# Phyhip – Phytanoyl-CoA hydroxylase-interacting protein, Mus musculus

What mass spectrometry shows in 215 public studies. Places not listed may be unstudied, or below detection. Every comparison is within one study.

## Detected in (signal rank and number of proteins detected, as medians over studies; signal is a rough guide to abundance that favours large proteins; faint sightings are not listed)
- dentate gyrus: no. 190 of 3800 (2 studies, 180 to 200)
- forebrain excitatory neurons: no. 320 of 4700 (1 study)
- prefrontal cortex: no. 360 of 5600 (4 studies, 320 to 940)
- striatum: no. 380 of 4700 (11 studies, middle half 350 to 550)
- hippocampus: no. 400 of 4100 (47 studies, middle half 280 to 520)
- cortex: no. 370 of 3400 (4 studies, 250 to 1300)
- cerebellum: no. 460 of 3500 (12 studies, middle half 270 to 560)
- cerebral cortex: no. 560 of 4500 (15 studies, middle half 420 to 710)
- corpus callosum: no. 600 of 5100 (2 studies, 530 to 670)
- hippocampal CA pyramidal cell layer: no. 540 of 3800 (1 study)
- brain: no. 600 of 4400 (46 studies, middle half 430 to 790)
- Purkinje cells: no. 470 of 2600 (1 study)
- medial prefrontal cortex: no. 460 of 2400 (1 study)
- midbrain: no. 680 of 5100 (1 study)
- dentate gyrus granule cell layer: no. 580 of 3700 (1 study)
- frontal cortex: no. 690 of 4200 (3 studies, 220 to 820)
- nucleus accumbens: no. 440 of 1700 (4 studies, 420 to 640)
- motor cortex: no. 550 of 2100 (1 study)
- hippocampal graft (Homo sapiens with Mus musculus): no. 1100 of 7600 (1 study)
- pancreatic islets: no. 1300 of 8400 (3 studies, 830 to 5400)
- hypothalamus: no. 880 of 3900 (9 studies, middle half 610 to 970)
- caudate putamen: no. 550 of 1500 (1 study)
- thalamus: no. 1100 of 5200 (2 studies, 930 to 1300)
- cultured hippocampal neurons: no. 1100 of 4400 (1 study)
- left ventricle: no. 1200 of 5000 (2 studies, 860 to 1600)
- ventral tegmental area: no. 990 of 3200 (1 study)
- primary neurons: no. 1900 of 9200 (1 study)
- astrocytes: no. 1700 of 6800 (2 studies, 570 to 2900)
- cortico-hippocampal neurons: no. 1300 of 3800 (1 study)
- hippocampal slice culture: no. 890 of 1800 (1 study)
- olfactory bulb: no. 1300 of 3600 (3 studies, 440 to 1600)
- ventral mesencephalon: no. 880 of 1500 (1 study)
- spinal cord: no. 1400 of 3400 (4 studies, 660 to 1900)
- circle of Willis: no. 1600 of 4000 (1 study)
- hippocampal neurons: no. 2300 of 7300 (2 studies, 2100 to 2500)
- brain endothelial cells: no. 2600 of 7200 (1 study)
- neural retina: no. 2600 of 6200 (2 studies, 2000 to 3100)
- pluripotent stem cells: no. 2800 of 7000 (1 study)
- forebrain: no. 2300 of 4700 (2 studies, 420 to 4200)
- cortical neurons: no. 2200 of 4000 (4 studies, 1300 to 3900)
- mixed forebrain culture: no. 2000 of 3300 (1 study)
- dorsal root ganglion: no. 3100 of 7600 (2 studies)
- skeletal muscle: no. 2900 of 6200 (2 studies, 1700 to 4000)
- subcutaneous white adipose tissue: no. 3100 of 6900 (2 studies, 830 to 5400)
- quadriceps muscle: no. 2500 of 4000 (1 study)
- retina: no. 3100 of 6100 (5 studies, 2900 to 4700)
- embryonic fibroblasts: no. 3500 of 7300 (2 studies, 2600 to 4400)
- kidney glomerulus: no. 3800 of 8800 (1 study)
- glomeruli: no. 4100 of 9700 (1 study)
- microglia: no. 3900 of 6000 (3 studies, 3100 to 4500)
- MIN6 cells: no. 5800 of 8300 (1 study)

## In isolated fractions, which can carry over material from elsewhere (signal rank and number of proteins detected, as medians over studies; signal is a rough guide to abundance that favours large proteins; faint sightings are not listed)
- cerebral cortex, cytosol: no. 140 of 8200 (1 study)
- hippocampus, cytosol: no. 150 of 7800 (1 study)
- hippocampus, soluble fraction: no. 180 of 1500 (1 study)
- cerebral cortex, synaptosomes: no. 610 of 6400 (2 studies, 450 to 780)
- striatum, synaptosomes: no. 690 of 7800 (1 study)
- cerebellum, synaptic membranes: no. 480 of 3000 (1 study)
- hippocampus, synaptosomes: no. 700 of 4800 (5 studies, 440 to 920)
- cortical neuron neurites, neurites: no. 680 of 4500 (1 study)
- brain, extracellular vesicles: no. 510 of 2300 (2 studies, 96 to 920)
- synaptosomes: no. 640 of 3000 (1 study)
- frontal cortex, synaptosomes: no. 620 of 2800 (1 study)
- cortical neuron soma, soma: no. 900 of 5800 (1 study)
- striatum, synaptic membranes: no. 660 of 2700 (2 studies, 570 to 740)
- hippocampus, FACS-sorted mossy fiber synaptosomes: no. 660 of 2400 (1 study)
- brain, synaptoneurosomes: no. 890 of 4300 (1 study)
- brain, mitochondria: no. 720 of 2700 (2 studies, 650 to 790)
- prefrontal cortex, synaptic membranes: no. 880 of 3100 (1 study)
- brain, membranes: no. 1000 of 4000 (2 studies, 980 to 1100)
- inferior colliculus, synaptosome-enriched P2 fraction: no. 1400 of 4700 (1 study)
- cerebral cortex, synaptoneurosomes: no. 2100 of 8600 (1 study)
- brain microvessels, microvascular fragments: no. 2700 of 9100 (1 study)

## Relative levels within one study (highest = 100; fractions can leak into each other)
- brain 100, liver 18, kidney 14
- brain 100, liver 14, kidney 13
- brain 100, stomach 7
- frontal cortex 100, hippocampus 100, cerebellum 88, septum 69, down to tectum 46
- fractions of 4T1 cells: motile vesicles 100, blebbisomes 24, 2800 g pellet 16, large extracellular vesicles 2, down to small extracellular vesicles 1

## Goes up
- 4 weeks vs 1 week of age, in brain of C57BL/6J mice: 6.2× (n=9)
- insulin glargine vs vehicle, in Atm knockout, in cerebellum of adult mice: 1.6× (n=3)
- beta-cell Vps41 knockout vs floxed control, in pancreatic islets of female mice: 2× (n=3)
- cold (5 °C) vs thermoneutral (30 °C), 3 weeks, in subcutaneous white adipose tissue of male C57BL/6J mice: 2.5× (n=5)

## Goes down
- heterozygous Chchd10 mutant knock-in vs wild type, in heart tissue of mice: 1.4× (n=4)
- liver-specific Uox knockout vs control, in kidney of mice with hepatocyte-specific Uox deletion and control mice: 1.6× (n=6)
- late 1-cell embryo vs MII oocyte, in mouse oocytes and preimplantation embryos: quantified only in MII oocyte (n=3)
- Mfn2 knockout vs control, at 8 weeks, in YFP-high sorted Purkinje neurons of mice: 1.6× (n=3)
- old (20 months) vs young (3 months), in right ventricle of male C57BL/6J mice: 1.7× (n=5)
- imiquimod with vehicle gel vs vehicle gel only, in back skin of adult mice: 2.1× (n=6)
- R6/2 vs non-carrier, both with astrocyte-targeted ZFP, in striatum of mice: 1.8× (n=3)
- corneal abrasion (18 h) vs basal, in Pax6+/- mutant mice, in tears of adult female mice: 1.6× (n=5)
- Mov10l1 conditional knockout vs littermate control, in testes of adult mice: 2.9× (n=5)

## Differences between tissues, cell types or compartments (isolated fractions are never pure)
- MoVes vs small EVs, in extracellular vesicles from mouse 4T1 breast cancer cells: 160× higher (n=3)
- MoVes vs large EVs, in extracellular vesicles from mouse 4T1 breast cancer cells: 35× higher (n=3)
- brain capillary fraction vs whole brain lysate, in Mus musculus: quantified only in whole brain (n=4)
- isolated brain endothelial cells vs full brain tissue, in Mus musculus: 47× lower (n=4)
- cerebellum vs hippocampus, males, in Mus musculus synaptic membranes: 2× higher (n=4)
- kidney vs brain, in Mus musculus: 7.3× lower (n=2)
- kidney vs brain, in Mus musculus: 7.6× lower (n=2)
- liver vs brain, in Mus musculus: 5.5× lower (n=2)
- liver vs brain, in Mus musculus: 7.2× lower (n=2)